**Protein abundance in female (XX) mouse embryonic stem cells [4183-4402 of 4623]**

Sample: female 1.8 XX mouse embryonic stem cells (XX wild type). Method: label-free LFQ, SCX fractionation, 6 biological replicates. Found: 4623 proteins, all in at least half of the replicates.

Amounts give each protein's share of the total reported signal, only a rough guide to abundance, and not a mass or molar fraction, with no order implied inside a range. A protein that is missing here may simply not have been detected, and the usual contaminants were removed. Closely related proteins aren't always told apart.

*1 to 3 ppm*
Palmitoyl-protein thioesterase ABHD10, mitochondrial (Abhd10) [Q6PE15]; BRISC complex subunit Abraxas 2 (Abraxas2) [Q3TCJ1]; Arf-GAP with coiled-coil, ANK repeat and PH domain-containing protein 2 (Acap2) [Q6ZQK5]; Acetyl-CoA acetyltransferase, mitochondrial (Acat1) [Q8QZT1]; Medium-chain acyl-CoA ligase ACSF2, mitochondrial (Acsf2) [Q8VCW8]; ArfGAP with dual PH domains 1 (Adap1) [E9PY16]; Aldose reductase-related protein 2 (Akr1b8) [P45377]; Centrosome-associated protein ALMS1 (Alms1) [Q8K4E0]; Nuclear protein AMMECR1 (Ammecr1/Ammecr1l) [Q9JHT5]; Ankyrin repeat domain-containing protein 10 (Ankrd10) [Q99LW0]; Annexin A4 (Anxa4) [P97429]; Serine/threonine-protein kinase A-Raf (Araf) [P04627]; Brefeldin A-inhibited guanine nucleotide-exchange protein 1 (Arfgef1) [G3X9K3]; AT-rich interactive domain-containing protein 1B (Arid1b) [E9Q4N7]; Armadillo repeat containing, X-linked 4 (Armcx4) [E9PWM3]; Calcium-transporting ATPase type 2C member 1 (Atp2c1) [Q80XR2]; V-type proton ATPase 116 kDa subunit a 1 (Atp6v0a1) [Q9Z1G4]; BAG family molecular chaperone regulator 5 (Bag5) [Q8CI32]; Ubiquitin carboxyl-terminal hydrolase BAP1 (Bap1) [Q99PU7]; Bromodomain adjacent to zinc finger domain protein 2B (Baz2b) [A2AUY4]; Breakpoint cluster region protein (Bcr) [Q6PAJ1]; Bridge-like lipid transfer protein family member 3A (Bltp3a) [B2KF50]; Bromodomain-containing protein 7 (Brd7) [O88665]; Bromodomain and WD repeat-containing protein 1 (Brwd1) [Q921C3].
Bone marrow stromal antigen 2 (Bst2) [Q8R2Q8]; BUD13 homolog (Bud13) [Q8R149]; Calpain-5 (Capn5) [O08688]; Probable cysteine--tRNA ligase, mitochondrial (Cars2) [Q8BYM8]; Protein Daple (Ccdc88c) [Q6VGS5]; Cyclin-dependent kinase 17 (Cdk17) [Q8K0D0]; Cyclin-dependent kinase-like 5 (Cdkl5) [Q3UTQ8]; Centrosomal protein of 85 kDa (Cep85) [Q8BMK0]; Centrosomal protein of 97 kDa (Cep97) [Q9CZ62]; Cingulin (Cgn) [P59242]; Charged multivesicular body protein 7 (Chmp7) [Q8R1T1]; C-Maf-inducing protein (Cmip) [Q9D486]; COMM domain-containing protein 5 (Commd5) [Q8R395]; COP9 signalosome complex subunit 7b (Cops7b) [Q8BV13]; Ubiquinone biosynthesis O-methyltransferase, mitochondrial (Coq3) [Q8BMS4]; Peroxisomal carnitine O-octanoyltransferase (Crot) [Q9DC50]; Coxsackievirus and adenovirus receptor homolog (Cxadr) [P97792]; Cytochrome b5 reductase 4 (Cyb5r4) [Q3TDX8]; Aspartate--tRNA ligase, mitochondrial (Dars2) [Q8BIP0]; DENN domain-containing protein 2B (Dennd2b) [Q924W7]; Desumoylating isopeptidase 1 (Desi1) [Q9CQT7]; Probable ATP-dependent RNA helicase DHX40 (Dhx40) [Q6PE54]; Disks large homolog 3 (Dlg3) [P70175]; Diphthamide biosynthesis protein 3 (Dph3) [Q8K0W9].
ELL-associated factor 1 (Eaf1) [Q9D4C5]; E2F-associated phosphoprotein (Eapp) [Q5BU09]; Nondiscriminating glutamyl-tRNA synthetase EARS2, mitochondrial (Ears2) [Q9CXJ1]; EH domain-binding protein 1 (Ehbp1) [Q69ZW3]; RNA polymerase II elongation factor ELL (Ell) [O08856]; BRCA2-interacting transcriptional repressor EMSY (Emsy) [Q8BMB0]; Endoglin (Eng) [Q63961]; Gamma-enolase (Eno2) [P17183]; Protein EOLA1 (Eola1) [Q9D1F3]; Epsin-1 (Epn1) [Q80VP1]; DNA excision repair protein ERCC-1 (Ercc1) [P07903]; DNA repair endonuclease XPF (Ercc4) [Q9QZD4]; Exocyst complex component 6B (Exoc6b) [A6H5Z3]; Oxaloacetate tautomerase FAHD1, mitochondrial (Fahd1) [Q8R0F8]; Protein FAM76A (Fam76a) [Q922G2]; Protein FAM76B (Fam76b) [Q80XP8]; FAST kinase domain-containing protein 5, mitochondrial (Fastkd5) [Q7TMV3]; F-box only protein 42 (Fbxo42) [Q6PDJ6]; FIGNL1-interacting regulator of recombination and mitosis (Firrm) [Q3TQQ9]; Folliculin-interacting protein 1 (Fnip1) [Q68FD7]; Forkhead box protein D3 (Foxd3/Foxq1/Foxd4/…) [Q61060]; Forkhead box protein O3 (Foxo3) [Q9WVH4]; Galactose-1-phosphate uridylyltransferase (Galt) [Q03249]; Geranylgeranyl pyrophosphate synthase (Ggps1) [Q9WTN0].
D-glucuronyl C5-epimerase (Glce) [Q9EPS3]; Golgi-associated plant pathogenesis-related protein 1 (Glipr2) [Q9CYL5]; Predicted gene 14325 (Gm14325) [A2AW67]; GPALPP motifs-containing protein 1 (Gpalpp1) [Q69ZC8]; G patch domain-containing protein 11 (Gpatch11) [Q3UFS4]; G-protein coupled receptor-associated sorting protein 2 (Gprasp2) [Q8BUY8]; Grainyhead-like protein 2 homolog (Grhl2) [Q8K5C0]; HAUS augmin-like complex subunit 4 (Haus4) [Q8BFT2]; Haloacid dehalogenase-like hydrolase domain-containing protein 2 (Hdhd2) [Q3UGR5]; HEAT repeat-containing protein 6 (Heatr6) [Q6P1G0]; Hypermethylated in cancer 2 protein (Hic2) [Q9JLZ6]; Protein HTATIP2 (Htatip2) [Q9Z2G9]; Huntingtin (Htt) [P42859]; Little elongation complex subunit 1 (Ice1) [E9Q286]; Interferon-related developmental regulator 1 (Ifrd1) [P19182]; Interferon-related developmental regulator 2 (Ifrd2) [Q9D8U0]; INO80 complex subunit C (Ino80c) [Q8BHA0]; Phosphatidylinositol 3,4,5-trisphosphate 5-phosphatase 1 (Inpp5d) [Q9ES52]; Importin-13 (Ipo13) [Q8K0C1]; Interferon regulatory factor 3 (Irf3) [P70671]; Iron-sulfur cluster assembly 2 homolog, mitochondrial (Isca2) [Q9DCB8]; Integrin alpha-5 (Itga5) [P11688]; Integrin alpha-9 (Itga9) [B8JK39]; Influenza virus NS1A-binding protein homolog (Ivns1abp) [Q920Q8].
BTB/POZ domain-containing protein KCTD5 (Kctd5) [Q8VC57]; Krueppel-like factor 2 (Klf2) [Q60843]; Krueppel-like factor 3 (Klf3) [Q60980]; Laminin subunit beta-2 (Lamb2) [Q61292]; Ligand dependent nuclear receptor corepressor (Lcor) [F6RGI3]; Lipid droplet-associated hydrolase (Ldah) [Q8BVA5]; Leucine-rich repeat and calponin homology domain-containing protein 1 (Lrch1) [P62046]; Volume-regulated anion channel subunit LRRC8D (Lrrc8d) [Q8BGR2]; Melanoma-associated antigen H1 (Mageh1) [Q9NWG9]; Membrane-associated guanylate kinase, WW and PDZ domain-containing protein 1 (Magi1) [Q6RHR9]; m-AAA protease-interacting protein 1, mitochondrial (Maip1) [Q8BHE8]; Microtubule-associated protein tau (Mapt) [P10637]; Mapk-regulated corepressor-interacting protein 1 (Mcrip1) [Q3UGS4]; Malignant T-cell-amplified sequence 2 (Mcts2) [Q9CQ21]; Chromatin modification-related protein MEAF6 (Meaf6) [Q2VPQ9]; Methyl-CpG-binding protein 2 (Mecp2) [Q9Z2D6]; Mediator of RNA polymerase II transcription subunit 15 (Med15) [Q924H2]; Methyltransferase like 27 (Mettl27) [Q8BGM4]; Mitochondrial inner membrane protein Mpv17 (Mpv17) [P19258]; Large ribosomal subunit protein uL18m (Mrpl18) [Q9CQL5]; Large ribosomal subunit protein mL42 (Mrpl42) [Q9CPV3]; Small ribosomal subunit protein mS40 (Mrps18b) [Q99N84]; Small ribosomal subunit protein uS3m (Mrps24) [Q9CQV5]; Myb/SANT-like DNA-binding domain-containing protein 2 (Msantd2) [Q6NZR2].
Mitochondrial carrier homolog 1 (Mtch1) [Q791T5]; Phosphatidylinositol-3,5-bisphosphate 3-phosphatase MTMR2 (Mtmr2) [Q9Z2D1]; SOSS complex subunit B1 (Nabp2) [Q8R2Y9]; Protein NATD1 (Natd1) [Q9DBW3]; Nuclear receptor coactivator 1 (Ncoa1) [P70365]; Protein NDRG1 (Ndrg1) [Q62433]; Neurofilament light polypeptide (Nefl) [P08551]; Serine/threonine-protein kinase Nek2 (Nek2) [O35942]; Serine/threonine-protein kinase Nek9 (Nek9) [Q8K1R7]; Nuclear transcription factor Y subunit alpha (Nfya) [P23708]; Protein NipSnap homolog 3B (Nipsnap3b) [Q9CQE1]; Glucocorticoid receptor (Nr3c1) [P06537]; Kinetochore-associated protein NSL1 homolog (Nsl1) [Q8K305]; Non-structural maintenance of chromosomes element 1 homolog (Nsmce1) [Q9D720]; Non-structural maintenance of chromosomes element 4 (Nsmce4a) [G3XA30]; Nuclear speckle splicing regulatory protein 1 (Nsrp1) [Q5NCR9]; Pre-B-cell leukemia transcription factor 2 (Pbx2) [O35984]; Polycomb group RING finger protein 6 (Pcgf6) [Q99NA9]; Ethanolamine-phosphate cytidylyltransferase (Pcyt2) [Q922E4]; PHD finger protein 14 (Phf14) [Q9D4H9]; PHD and RING finger domain-containing protein 1 (Phrf1) [A6H619]; Phosphatidylinositol 4-kinase beta (Pi4kb) [Q8BKC8]; GPI-anchor transamidase component PIGT (Pigt) [Q8BXQ2]; Polyamine-modulated factor 1 (Pmf1) [Q9CPV5].
Proteasome assembly chaperone 4 (Psmg4) [P0C7N9]; Phosphatidylinositol 3,4,5-trisphosphate 3-phosphatase and dual-specificity protein phosphatase PTEN (Pten) [O08586]; Receptor-type tyrosine-protein phosphatase kappa (Ptprk) [P35822]; PWWP domain-containing DNA repair factor 3A (Pwwp3a) [Q6DID5]; Ras-related protein Rab-12 (Rab12) [P35283]; Ras-related protein Rab-3A (Rab3a) [P63011]; Cell cycle checkpoint protein RAD17 (Rad17) [Q6NXW6]; Ras-related protein Ral-B (Ralb) [Q9JIW9]; Rap guanine nucleotide exchange factor 2 (Rapgef2) [Q8CHG7]; ATP-dependent DNA helicase Q5 (Recql5) [Q8VID5]; Protein RER1 (Rer1) [Q9CQU3]; E3 ubiquitin-protein ligase RLIM (Rlim) [Q9WTV7]; E3 ubiquitin-protein ligase RNF31 (Rnf31) [Q924T7]; Protein XRP2 (Rp2) [Q9EPK2]; Ribonuclease P protein subunit p40 (Rpp40) [Q8R1F9]; Ribosomal protein S6 kinase beta-1 (Rps6kb1) [Q8BSK8]; Mitochondrial mRNA pseudouridine synthase Rpusd3 (Rpusd3) [Q14AI6]; Protein Smaug homolog 2 (Samd4b) [Q80XS6]; Serine--tRNA ligase, mitochondrial (Sars2) [Q9JJL8]; Secernin-1 (Scrn1) [Q9CZC8]; Protein transport protein Sec61 subunit alpha isoform 1 (Sec61a1/Sec61a2) [P61620]; Selenocysteine insertion sequence-binding protein 2 (Secisbp2) [Q3U1C4]; Semaphorin-4D (Sema4d) [O09126]; R86 (Serpinb9b) [Q9DAV6].
SH3 and PX domain-containing protein 2B (Sh3pxd2b) [A2AAY5]; Suppressor of IKBKE 1 (Sike1) [Q9CPR7]; Sodium-dependent phosphate transporter 2 (Slc20a2) [Q80UP8]; Adenosine 3'-phospho 5'-phosphosulfate transporter 1 (Slc35b2) [Q91ZN5]; Mothers against decapentaplegic homolog 5 (Smad5) [P97454]; Nonsense-mediated mRNA decay factor SMG7 (Smg7) [Q5RJH6]; Smoothelin-like protein 1 (Smtnl1) [Q99LM3]; Alpha-1-syntrophin (Snta1) [Q61234]; Sorting nexin-30 (Snx30) [Q8CE50]; Sorbitol dehydrogenase (Sord) [Q64442]; C-Jun-amino-terminal kinase-interacting protein 4 (Spag9) [Q58A65]; Spartin (Spart) [Q8R1X6]; Spastin (Spast) [Q9QYY8]; Sulfiredoxin-1 (Srxn1) [Q9D975]; Microtubule nucleation factor SSNA1 (Ssna1) [Q9JJ94]; CST complex subunit STN1 (Stn1) [Q8K2X3]; Syntaxin-18 (Stx18) [Q8VDS8]; Syntaxin-6 (Stx6) [Q9JKK1]; Suppressor of fused homolog (Sufu) [Q9Z0P7]; Synaptonemal complex central element protein 2 (Syce2) [Q505B8]; Synapsin-1 (Syn1) [O88935]; Synergin gamma (Synrg) [Q5SV85]; Synaptophysin-like protein 1 (Sypl1) [O09117]; Transcription initiation factor TFIID subunit 1 (Taf1) [Q80UV9].
TBC1 domain family member 23 (Tbc1d23) [Q8K0F1]; TBC1 domain family member 25 (Tbc1d25) [A1A5B6]; F-box-like/WD repeat-containing protein TBL1XR1 (Tbl1xr1) [Q8BHJ5]; TATA box-binding protein-like 1 (Tbpl1) [P62340]; TATA box-binding protein-like 2 (Tbpl2/Tbp) [Q6SJ95]; Serine/threonine-protein kinase tousled-like 1 (Tlk1) [Q8C0V0]; Torsin-1A-interacting protein 1 (Tor1aip1) [Q921T2]; Trafficking protein particle complex subunit 12 (Trappc12) [Q8K2L8]; Trafficking protein particle complex subunit 13 (Trappc13) [Q3TIR1]; Trafficking protein particle complex subunit 6B (Trappc6b) [Q9D289]; tRNA-splicing endonuclease subunit Sen34 (Tsen34) [Q8BMZ5]; Transcription termination factor 1 (Ttf1) [Q62187]; Twinkle mtDNA helicase (Twnk) [Q8CIW5]; E3 ubiquitin-protein ligase UBR3 (Ubr3) [Q5U430]; Protein unc-119 homolog A (Unc119) [Q9Z2R6]; Ubiquitin carboxyl-terminal hydrolase 11 (Usp11) [Q99K46]; Versican core protein (Vcan) [Q62059]; Spermatogenesis-defective protein 39 homolog (Vipas39) [Q8BGQ1]; Vacuolar protein sorting-associated protein 41 homolog (Vps41) [Q5KU39]; Vacuolar protein sorting-associated protein 52 homolog (Vps52) [Q8C754]; WD repeat and FYVE domain-containing protein 1 (Wdfy1) [E9Q4P1]; WD repeat-containing protein 11 (Wdr11) [Q8K1X1]; WD repeat-containing protein 62 (Wdr62) [Q3U3T8]; Telomerase Cajal body protein 1 (Wrap53) [Q8VC51].
YEATS domain-containing protein 2 (Yeats2) [Q3TUF7]; 3'-5' RNA helicase YTHDC2 (Ythdc2) [B2RR83]; Zinc finger C2HC domain-containing protein 1A (Zc2hc1a) [Q8BJH1]; Zinc finger CCCH domain-containing protein 8 (Zc3h8) [Q9JJ48].